## Slc25a3 (Solute carrier family 25 member 3) in Rattus norvegicus

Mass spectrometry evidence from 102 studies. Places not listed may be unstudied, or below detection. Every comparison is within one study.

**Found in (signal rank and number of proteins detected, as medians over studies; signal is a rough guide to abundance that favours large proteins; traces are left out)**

  atrial cardiomyocytes; rank 37 of 4400 (1 study)
  nucleus accumbens; rank 43 of 4600 (1 study)
  heart left ventricle; rank 38 of 2800 (5 studies, 11 to 100)
  cultured neuronal cells; rank 60 of 6300 (1 study)
  spinal cord; rank 61 of 4900 (3 studies, 31 to 140)
  left ventricle; rank 68 of 5400 (1 study)
  frontal cortex; rank 76 of 6700 (1 study)
  right ventricle; rank 56 of 3200 (2 studies, 31 to 81)
  kidney tubules; rank 87 of 5900 (1 study)
  left atrium; rank 98 of 5600 (1 study)
  cardiomyocytes; rank 81 of 3500 (4 studies, 68 to 110)
  primitive heart tube; rank 120 of 7100 (1 study)
  heart ventricle; rank 67 of 2100 (1 study)
  right atrium; rank 110 of 5700 (1 study)
  brain; rank 84 of 3300 (5 studies, 51 to 170)
  glomerulus; rank 120 of 6200 (1 study)
  heart; rank 71 of 2000 (11 studies, middle half 42 to 86)
  neocortex; rank 100 of 3300 (1 study)
  skeletal muscle; rank 75 of 1700 (1 study)
  INS-1E cells; rank 150 of 6300 (2 studies, 83 to 220)
  heart primordium; rank 170 of 7200 (1 study)
  medial amygdala; rank 140 of 4500 (1 study)
  Sertoli cells; rank 140 of 4400 (1 study)
  INS-1 832/13 cells; rank 120 of 3200 (1 study)
  muscle; rank 86 of 1400 (1 study)
  kidney; rank 170 of 5100 (4 studies, 60 to 290)
  hippocampus; rank 140 of 3100 (9 studies, middle half 92 to 160)
  PC12 cells; rank 150 of 3600 (1 study)
  spermatocytes; rank 170 of 4300 (1 study)
  oligodendrocyte precursor cells; rank 150 of 3400 (1 study)
  medial prefrontal cortex; rank 180 of 4500 (1 study)
  RCS cells; rank 150 of 3400 (1 study)
  spinal dorsal horn; rank 130 of 1700 (1 study)
  cochlea; rank 150 of 2000 (1 study)
  cardiac fibroblasts; rank 180 of 2800 (1 study)
  spermatids; rank 230 of 4200 (1 study)
  cardiomyocyte-neuron co-culture; rank 180 of 2500 (1 study)
  primary hepatocytes; rank 170 of 2200 (1 study)
  gastrocnemius muscle; rank 75 of 400 (1 study)
  INS-1 cells; rank 270 of 5000 (1 study)
  neurointermediate lobe of pituitary; rank 350 of 7800 (1 study)
  lung; rank 330 of 6400 (2 studies)
  lateral septum; rank 260 of 3800 (1 study)
  testis; rank 230 of 2900 (2 studies, 200 to 250)
  cortical neurons; rank 250 of 3300 (2 studies, 220 to 280)
  bone marrow mesenchymal stromal cells; rank 390 of 7300 (1 study)
  plantaris muscle; rank 160 of 1100 (1 study)
  biotube graft; rank 190 of 1600 (1 study)
  colon; rank 210 of 1800 (1 study)
  ovary; rank 260 of 2400 (1 study)
  ependymal cells; rank 190 of 1100 (1 study)
  astrocytes; rank 280 of 2200 (2 studies, 220 to 340)
  liver microtissues; rank 180 of 880 (1 study)
  liver; rank 360 of 3300 (12 studies, middle half 220 to 430)
  retina; rank 170 of 690 (1 study)
  NR8383 cells; rank 410 of 3700 (2 studies, 200 to 620)
  C6 cells; rank 240 of 1100 (2 studies, 120 to 350)
  spleen; rank 450 of 2600 (1 study)
  skin; rank 320 of 780 (1 study)
  periodontal ligament; rank 340 of 600 (1 study)
  NR8383 macrophages; rank 620 of 1300 (1 study)
  thymus; rank 1200 of 3800 (1 study)
  urine; rank 1000 of 1900 (1 study)

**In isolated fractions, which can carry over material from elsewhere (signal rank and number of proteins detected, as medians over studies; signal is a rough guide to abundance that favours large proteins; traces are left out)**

  INS-1E cells, membranes; rank 19 of 9300 (1 study)
  frontal cortex, synaptosomes; rank 44 of 6700 (1 study)
  right ventricle, mitochondria; rank 34 of 2500 (1 study)
  kidney, mitochondria; rank 30 of 810 (1 study)
  L6 myoblasts, membranes; rank 110 of 6200 (1 study)
  heart, mitochondria; rank 40 of 790 (1 study)
  striatum, membranes; rank 95 of 2400 (1 study)
  hippocampus, synaptoneurosomes; rank 120 of 3800 (1 study)
  prefrontal cortex, synaptosomes; rank 94 of 1800 (1 study)
  cultured neurons, membranes; rank 110 of 2300 (1 study)
  INS-1E cells, nucleus; rank 340 of 9300 (1 study)
  liver, microsomes; rank 260 of 5400 (1 study)
  PC12 cells, culture medium; rank 300 of 1200 (1 study)
  cardiomyocytes, membranes and myofilaments; rank 380 of 1500 (1 study)

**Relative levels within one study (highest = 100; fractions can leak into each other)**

  left ventricle 100, right ventricle 82, left atrium 50, right atrium 43
  heart 100, skeletal muscle 55, brain 47, kidney 28, down to spleen 4
  fractions of INS-1E cells: membranes 100, whole 40, nucleus 19, cytoplasm 1

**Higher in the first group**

  angiotumoroids of primary rat breast tumor cells co-cultured with adipose-derived microvascular fragments in low-attachment culture vs spheroids of rat adipose-derived microvascular fragments grown in low-attachment culture; angiotumoroid (tumor cells plus microvascular fragments) vs microvascular fragment spheroid: 1.5-fold (n=4)

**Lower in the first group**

  neonatal rat ventricular myocytes in culture; Tbx18 transduction vs GFP transduction: 1.4-fold (n=5)

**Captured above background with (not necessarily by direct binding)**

  anti-HA pull-downs from rat INS-1E cells; Tent5a wild-type pull-down vs uninduced control pull-down: 7.6-fold (n=4)
  anti-HA pull-downs from rat INS-1E cells; catalytically inactive Tent5a M1 pull-down vs uninduced control pull-down: 16-fold (n=4)
  RFP-Trap pull-downs from neonatal rat ventricular myocytes; PDE2A2-mCherry pull-down vs mCherry alone: 2.7-fold (n=3)

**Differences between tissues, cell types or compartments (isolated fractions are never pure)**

  Rattus norvegicus; C6 glioma cells vs astrocytes: 1.9-fold higher (n=11)
  Rattus norvegicus; cardiac fibroblasts vs cardiomyocytes: 2.2-fold lower (n=3)
  Rattus norvegicus INS-1E cells; cytoplasm vs total lysate: 85-fold lower (n=3)
  Rattus norvegicus INS-1E cells; membrane fraction vs total lysate: 2-fold higher (n=3)
  Rattus norvegicus INS-1E cells; nucleus vs total lysate: 1.9-fold lower (n=3)
  Rattus norvegicus; kidney vs lung: 4.5-fold higher (n=8, technical repeats)
  heart tissue of rats; left atrium vs left ventricle: 2-fold lower (n=3)
  Rattus norvegicus; liver vs brain: 4.9-fold lower (n=8, technical repeats)
  Rattus norvegicus; skeletal muscle vs liver, both fresh frozen: 4.5-fold higher (n=4)
  heart tissue of rats; right atrium vs right ventricle: 1.9-fold lower (n=3)